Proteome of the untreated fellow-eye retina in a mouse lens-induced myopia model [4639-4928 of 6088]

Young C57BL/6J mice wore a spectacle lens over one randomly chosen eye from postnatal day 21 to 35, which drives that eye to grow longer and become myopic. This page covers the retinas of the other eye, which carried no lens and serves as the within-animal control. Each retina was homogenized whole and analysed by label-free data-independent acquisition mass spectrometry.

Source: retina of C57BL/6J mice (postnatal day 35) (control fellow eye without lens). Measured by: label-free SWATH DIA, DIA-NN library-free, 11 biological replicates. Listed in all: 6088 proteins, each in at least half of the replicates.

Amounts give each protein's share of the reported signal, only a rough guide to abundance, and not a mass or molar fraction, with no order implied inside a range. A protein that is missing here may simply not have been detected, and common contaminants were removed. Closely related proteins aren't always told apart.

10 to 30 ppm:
- Abcb10
- Abraxas1
- Acp6
- Acy3
- Adcy8
- Adhfe1
- Adi1
- Aif1l
- Akap9
- Akt2
- Alg1
- Alg12
- Anxa11
- Arfrp1
- Arg2
- Arhgdib
- Arl6ip4
- Arpc1b
- Arsa
- Atn1
- B2m
- Babam1
- Baz2a
- Bcas2
- Bcat2
- Bod1l
- Brsk1
- C1ql2
- Camkk1
- Camsap3
- Cavin2
- Cc2d2a
- Ccdc174
- Ccdc88a
- Cd2ap
- Cdadc1
- Cdkal1
- Cep135
- Cep170b
- Cerk
- Cers6
- Clec16a
- Cmss1
- Cnga3
- Cnnm3
- Cntnap2
- Coq8a
- Cplx2
- Cpq
- Cpsf4
- Creld2
- Cul9
- Cwc25
- Cybc1
- Cyld
- D17h6s53e
- Dagla
- Dcaf5
- Dct
- Ddrgk1
- Ddx24
- Ddx41
- Dennd5a
- Deptor
- Derl2
- Dgat1
- Dgkb
- Dgkz
- Dhodh
- Dlgap1
- Dmxl1
- Dock3
- Dpcd
- Dsp
- Dync2li1
- Efemp1
- Ehmt1
- Ep400
- Ercc2
- Ergic2
- Erlec1
- Erlin1
- Fam20b
- Fat3
- Fbxl3
- Fbxo30
- Fbxo38
- Fer
- Fhod3
- Fkbp10
- Fnbp4
- Fv1
- Gab1
- Gca
- Gltp
- Gnl3
- Gnpat
- Gopc
- Gorasp1
- Gpatch8
- Gpr162
- Gpr89
- Grb10
- Gria1
- Hap1
- Hat1
- Hcn4
- Hectd3
- Hid1
- Hira
- Hycc1
- Immp2l
- Ints14
- Ints7
- Ints8
- Ints9
- Irf3
- Jak1
- Kat2b
- Kat7
- Katnb1
- Kcna5
- Kdm4b
- Kdm5c
- Keap1
- Lama1
- Lamb1
- Larp4b
- Las1l
- Leng8
- Lingo1
- Lmbrd2
- Lmf1
- Lrch1
- Lrfn2
- Lrrc8b
- Lsr
- Lxn
- Map7d2
- Mapk8
- Mau2
- Mdga1
- Med17
- Mef2a
- Mettl1
- Miga2
- Mks1
- Mms19
- Mrpl15
- Mrpl19
- Mrpl41
- Mrpl44
- Mrpl46
- Mrpl49
- Mrps9
- Mvp
- Myo1d
- Myo5b
- Nabp2
- Nacad
- Ngef
- Niban1
- Nip7
- Nlgn4l
- Nmt2
- Nop9
- Nos1
- Npc2
- Nphp4
- Nrip2
- Nrxn1
- Nsrp1
- Nt5m
- Nubpl
- Nucb1
- Nucb2
- Ovca2
- Patl1
- Pcdh15
- Pcdhga4
- Pex11b
- Pgbd5
- Phc3
- Phf12
- Phospho2
- Pick1
- Pih1d1
- Pkn1
- Pla2r1
- Plch1
- Podxl
- Ppcdc
- Ppcs
- Ppif
- Prickle2
- Prkaa2
- Ptbp3
- Pum3
- Pus7
- Qtrt1
- Rab33a
- Rasgrf1
- Rb1cc1
- Reln
- Retreg2
- Rfc1
- Rfx1
- Rhbdd2
- Rilpl1
- Rnaseh2b
- Rnf181
- Rpgr
- Rpp38
- Rps6ka2
- Rpusd2
- Rrs1
- Rtn4rl1
- Rundc3b
- Rxra
- Ryr2
- S1pr1
- Sardh
- Scg2
- Sdk2
- Selenoo
- Senp3
- Serinc1
- Serpina1e
- Sez6l
- Sez6l2
- Slc17a8
- Slc20a1
- Slc23a2
- Slc25a24
- Slc39a10
- Slc9a1
- Smad4
- Smcr8
- Smyd3
- Sntg2
- Sos1
- Sp4
- Spg7
- Spice1
- Spred1
- Tacc1
- Taf5
- Taok2
- Tarbp2
- Tasp1
- Tbc1d9b
- Tbk1
- Tcp11
- Tent4b
- Thg1l
- Thnsl2
- Tmem126b
- Tmem165
- Tmem192
- Tmem214
- Tmem223
- Tmem87a
- Tmub1
- Tor1a
- Tox4
- Tram1
- Trmt1
- Ttc33
- Txndc15
- Ubap2
- Ube2q1
- Ube3b
- Ubr2
- Unk
- Urgcp
- Usp24
- Vars2
- Vps39
- Wdfy3
- Whr1
- Wipf2
- Yap1
- Yju2
- Zer1
- Zfp37
- Znf428
- Znf462
- Znf629
- Znf672
- Zyg11b